**POLR2F (DNA-directed RNA polymerases I, II, and III subunit RPABC2) in Homo sapiens [P61218]**

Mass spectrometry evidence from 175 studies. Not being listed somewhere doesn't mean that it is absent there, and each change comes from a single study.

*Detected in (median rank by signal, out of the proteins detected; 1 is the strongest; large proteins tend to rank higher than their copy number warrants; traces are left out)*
melanoma cells | rank 730 of 7400 (1 study)
H460 cells | rank 780 of 6500 (1 study)
A2780 cells | rank 1200 of 7300 (1 study)
IMR-90 cells | rank 1200 of 7500 (1 study)
OPM-2 cells | rank 1600 of 8100 (1 study)
aortic endothelial cells | rank 1700 of 8600 (1 study)
LP-1 cells | rank 1600 of 8100 (1 study)
neural progenitor cells | rank 1600 of 7500 (2 studies, 1300 to 1900)
NCI-H23 cells | rank 1400 of 5400 (2 studies, 1100 to 1800)
brain endothelial cells | rank 1800 of 8500 (1 study)
MEG-01 cells | rank 1700 of 7300 (2 studies, 1700 to 1800)
MelJuSo cells | rank 1700 of 6700 (1 study)
Merkel cell carcinoma xenograft tumor (Homo sapiens with Mus musculus) | rank 2200 of 11000 (1 study)
lung endothelial cells | rank 2000 of 8500 (1 study)
kidney endothelial cells | rank 2000 of 8500 (1 study)
skin tumor | rank 1800 of 6500 (1 study)
cardiac endothelial cells | rank 2100 of 8400 (1 study)
HEK293 cells | rank 1900 of 7000 (18 studies, middle half 1400 to 2600)
HAP1 cells | rank 2000 of 7300 (6 studies, 1200 to 2400)
SW1463 cells | rank 2200 of 8600 (1 study)
HCT-15 cells | rank 1900 of 5900 (2 studies, 1000 to 2700)
Flp-In 293 cells | rank 2200 of 7700 (1 study)
CD4+ T cells | rank 2200 of 7700 (1 study)
liver endothelial cells | rank 2300 of 8400 (1 study)
endothelial colony forming cells | rank 2300 of 8300 (1 study)
Ramos cells | rank 1700 of 4700 (2 studies, 1600 to 1900)
MV4-11 cells | rank 2100 of 6700 (3 studies, 1800 to 5700)
prostate cancer cells | rank 2400 of 8400 (2 studies, 1000 to 3700)
blood outgrowth endothelial cells | rank 2400 of 8300 (1 study)
VL-17A cells | rank 2100 of 6100 (1 study)
T cells | rank 2000 of 5100 (1 study)
SK-MEL-2 cells | rank 2500 of 8000 (1 study)
OCI-AML2 cells | rank 1500 of 2700 (1 study)
HepG2 cells | rank 2700 of 8200 (5 studies, 1900 to 3400)
HEK293 Flp-In cells | rank 2800 of 8400 (1 study)
lung adenocarcinoma cells | rank 2600 of 7100 (2 studies, 2400 to 2900)
BLM cells | rank 2800 of 7700 (1 study)
BT-474 cells | rank 2800 of 8000 (2 studies, 2700 to 3000)
AMO-1 cells | rank 2300 of 5300 (1 study)
KM12 cells | rank 2700 of 6700 (1 study)
induced pluripotent stem cells | rank 2900 of 7800 (6 studies, 1400 to 4000)
MM.1S cells | rank 2800 of 6800 (3 studies, 1700 to 3300)
Huh7 cells | rank 3000 of 7600 (5 studies, 1600 to 5000)
Jurkat cells | rank 2600 of 5900 (4 studies, 1900 to 5900)
colorectal tumor | rank 3400 of 10000 (1 study)
LPS141 cells | rank 2800 of 6600 (1 study)
choroid plexus organoids | rank 2700 of 6300 (1 study)
OCI-AML3 cells | rank 2300 of 4300 (1 study)
ovarian tumor | rank 3400 of 8900 (1 study)
skin | rank 2600 of 5200 (1 study)
medulloblastoma | rank 3300 of 8200 (1 study)
medulloblastoma tumor | rank 3300 of 8300 (1 study)
neural stem cells | rank 3400 of 8400 (2 studies, 2400 to 4400)
MCF7 cells | rank 3200 of 7200 (4 studies, 2400 to 5700)
skin organoid epidermis | rank 3200 of 7100 (1 study)
DAOY cells | rank 3100 of 7000 (1 study)
HT-29 cells | rank 3600 of 9100 (3 studies, 1800 to 3800)
HSC-6 cells | rank 2200 of 3200 (1 study)
RKO cells | rank 2700 of 5000 (2 studies, 1200 to 4200)
A375 cells | rank 3100 of 6800 (5 studies, 1500 to 3700)
NCI-H2030 cells | rank 3000 of 6200 (1 study)
HCT116 cells | rank 3100 of 6500 (8 studies, middle half 2000 to 3700)
QBI-293 cells | rank 3300 of 7000 (1 study)
Kasumi-1 cells | rank 2600 of 4500 (1 study)
LNCaP cells | rank 3400 of 7700 (2 studies, 1900 to 5000)
MAST109 cells | rank 3700 of 8700 (1 study)
SCC-25 cells | rank 2200 of 3300 (1 study)
MCF10A cells | rank 3600 of 8300 (2 studies, 3600 to 3700)
PC-3 cells | rank 3500 of 7600 (3 studies, 2900 to 5500)
iPSC-derived macrophages | rank 3800 of 9100 (1 study)
A549 cells | rank 3600 of 8100 (5 studies, 2700 to 6000)
breast | rank 3500 of 7300 (1 study)
fibroblasts | rank 3600 of 7600 (1 study)
SH-SY5Y cells | rank 3900 of 8700 (7 studies, 1500 to 5600)
HEK293T cells | rank 3500 of 7000 (11 studies, middle half 2600 to 4000)
iPSC-derived midbrain progenitor cells | rank 3400 of 6700 (1 study)
DLD-1 cells | rank 3300 of 6100 (2 studies, 1800 to 4800)
T47D cells | rank 3300 of 5900 (1 study)
SW480 cells | rank 3800 of 7900 (3 studies, 1200 to 4300)
293T cells (Homo sapiens with Severe acute respiratory syndrome coronavirus 2) | rank 3800 of 7600 (1 study)
1321N1 cells | rank 4600 of 11000 (1 study)
H9 embryonic stem cells | rank 3000 of 4600 (1 study)
293T cells | rank 3900 of 7600 (1 study)
Huh7 cells (Homo sapiens with Severe acute respiratory syndrome coronavirus 2) | rank 3900 of 7600 (1 study)
MD55A3 cells | rank 4000 of 7700 (1 study)
T-REx-293 cells | rank 4300 of 8900 (1 study)
K562 cells | rank 4100 of 7600 (6 studies, 600 to 4600)
A431 cells | rank 4200 of 8000 (2 studies, 3500 to 4900)
low-grade serous ovarian carcinoma cell lines | rank 3500 of 5500 (1 study)
U937 cells | rank 3500 of 5400 (2 studies, 2800 to 4100)
KCNR cells | rank 4400 of 8700 (1 study)
SK-MEL-28 cells | rank 4900 of 11000 (1 study)
Mast97 cells | rank 4500 of 8700 (1 study)
TEX cells | rank 4000 of 6800 (1 study)
1BR3-hTERT cells | rank 4300 of 7400 (1 study)
MDA-MB-468 cells | rank 5300 of 11000 (1 study)
embryonic stem cells | rank 4900 of 9200 (2 studies, 4700 to 5100)
SUM159PT cells | rank 4300 of 7200 (1 study)
pancreatic cancer cells | rank 4000 of 6300 (1 study)
glioblastoma | rank 4600 of 8300 (2 studies, 4200 to 5100)
SW620 cells | rank 4600 of 7900 (1 study)
NCI-H660 cells | rank 5100 of 9500 (1 study)
LS180 cells | rank 5500 of 11000 (1 study)
PANC-1 cells | rank 4900 of 8200 (2 studies, 4200 to 5600)
iPSC-derived cardiomyocytes | rank 5700 of 11000 (1 study)
EBC-1 cells | rank 4600 of 7100 (1 study)
cancer cell lines | rank 4500 of 6600 (1 study)
colon organoids | rank 4800 of 7500 (1 study)
ARPE-19 cells | rank 5200 of 8300 (1 study)
KYSE-270 cells | rank 5300 of 8300 (1 study)
embryoid bodies | rank 5700 of 8900 (1 study)
foreskin fibroblasts | rank 6000 of 8800 (1 study)

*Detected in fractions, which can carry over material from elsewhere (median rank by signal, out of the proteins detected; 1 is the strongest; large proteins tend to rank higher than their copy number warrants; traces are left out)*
U2OS cells, chromatin | rank 640 of 3600 (2 studies, 520 to 760)
foreskin fibroblasts, nucleus | rank 960 of 4500 (1 study)
IMR-90 cells, soluble fraction | rank 1300 of 7100 (1 study)

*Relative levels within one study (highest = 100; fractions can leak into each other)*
embryonic stem cells 100, embryoid bodies 62, foreskin fibroblasts 56
PH5CH hepatocytes 100, Hep3B cells 83, Huh7 cells 78, HLE cells 75, down to PLC/PRF/5 cells 22
Jurkat cells 100, MCF7 cells 94, SK-MEL-2 cells 86, LPS141 cells 65, down to A431 cells 45
PH5CH cells 100, Hep3B cells 84, Huh7 cells 79, HLE cells 76, down to PLC/PRF/5 cells 22
fractions of HEK293T cells: whole 100, microsomes 82, REEP5-positive ER membrane vesicles 48

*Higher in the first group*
24 h after induction vs uninduced, both DMSO vehicle, in chromatin fraction of human BLaER1 cells: 2x (n=3)
chronic heat stress 39 °C for 4 days vs 37 °C, wild type, in human HEK293T cells: 1.5x (n=3)
hydrogen peroxide (2 h, lysed 24 h later) vs untreated, in proliferative early-passage human IMR90 lung fibroblasts: 1.6x (n=3)
iPSC 201B7 vs parental dermal fibroblasts, in human induced pluripotent stem cells 201B7 vs human dermal fibroblasts HDF1388 in culture: 4.7x (n=3)

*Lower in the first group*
PeS-9 (4 µM, 48 h) vs DMSO vehicle, in human 22Rv1 prostate cancer cells: 1.7x (n=3)
cisplatin vs dimethylformamide vehicle, in human A549 lung carcinoma cells: 1.7x (n=5)
differentiated cells vs stem cells, in differentiated epithelial cells of human colon organoids grown in vitro vs stem cells of human colon organoids grown in vitro: 1.8x (n=3)
Torin plus ATR inhibitor vs Torin alone, in cultured human cells (FamC set): 1.3x (n=4)
14 days of differentiation (PBS) vs undifferentiated, in human neural stem cells differentiated in culture for 14 days vs human neural stem cells in culture: quantified only in undifferentiated (n=3)
embryoid body differentiation vs undifferentiated stem cells, in embryoid bodies differentiated from human HS980 embryonic stem cells vs human HS980 embryonic stem cells: 1.6x (n=3)
chronic heat stress 39 °C for 4 days vs 37 °C, Hsp90α knockout, in human HEK293T cells: 7.5x (n=3)
narciclasine (24 h) vs DMSO, in human HMC3 microglial cells: 1.7x (n=3)
replicative senescent vs proliferative, in NP-40-soluble fraction of human IMR90 lung fibroblasts: 1.6x (n=4)
day 14 of neuronal induction vs undifferentiated iPSCs, in human iPSC-derived cells carrying doxycycline-inducible NGN2, cultured feeder-free: 3.5x (n=3)
day 17 of differentiation vs day 0 iPSCs, in human Ff-I01 iPSCs differentiated into hepatocyte-like cells in 2D culture: 1.6x (n=2)
day 21 of differentiation vs day 0 iPSCs, in human Ff-I01 iPSCs differentiated into hepatocyte-like cells in 2D culture: 2.2x (n=3)
100 nM CG-428 (6 h) vs DMSO, in human KM-12 colorectal cancer cells: 2.1x (n=3)
doxycycline-induced EWSR1-FLI1 knockdown vs untreated, in human RD-ES Ewing sarcoma cells with doxycycline-inducible EWSR1-FLI1 shRNA: 2.1x (n=3)
day 8 vs day 0 of neuronal induction, 2D culture, in human ReNcell neural stem cells differentiated into neurons: 2.1x (n=2)
day 18 vs day 0 of neuronal induction, 2D culture, in human ReNcell neural stem cells differentiated into neurons: 3.2x (n=2)
day 3 vs day 0 of neuronal induction, 3D culture, in human ReNcell neural stem cells differentiated into neurons: 1.8x (n=2)
day 8 vs day 0 of neuronal induction, 3D culture, in human ReNcell neural stem cells differentiated into neurons: 2.2x (n=2)
day 18 vs day 0 of neuronal induction, 3D culture, in human ReNcell neural stem cells differentiated into neurons: 2.6x (n=2)
differentiation for 10 days vs undifferentiated, wild type, in human SH-SY5Y neuroblastoma cells: 1.6x (n=3)
temozolomide for 6 days vs untreated, in human U251 glioblastoma cells under continuous temozolomide treatment: 1.9x (n=5)
temozolomide for 10 days vs untreated, in human U251 glioblastoma cells under continuous temozolomide treatment: 1.7x (n=5)

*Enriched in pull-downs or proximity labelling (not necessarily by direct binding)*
MFN2 pull-down vs IgG control pull-down, in wild-type cells, in anti-MFN2 immunoprecipitations from human MShef11 embryonic stem cells vs anti-IgG control immunoprecipitations from human MShef11 embryonic stem cells: 2.5x (n=3)
HA-RPB3 pull-down vs untagged control pull-down, in anti-HA pull-downs of the chromatin fraction from human U2OS SPT6-AID cells: quantified only in HA-RPB3 control (n=3)

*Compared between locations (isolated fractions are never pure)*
nucleus vs cytosol, resting cells, in Homo sapiens CD4+ T cells: 8.3x higher (n=3)
foreskin fibroblasts vs HS980 embryonic stem cells, in Homo sapiens: 1.8x lower (n=3)
HepG2 cells vs PH5CH hepatocytes, in Homo sapiens: 2.7x lower (n=3)
nucleus vs whole cell input, in human neural stem cells: 1.6x higher (n=4)

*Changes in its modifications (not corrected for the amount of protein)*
K59 ubiquitination (GlyGly-Lys) (P61218): SARS-CoV-2 infection (24 h) vs mock, in human A549-ACE2 cells: 1.6x lower (n=4)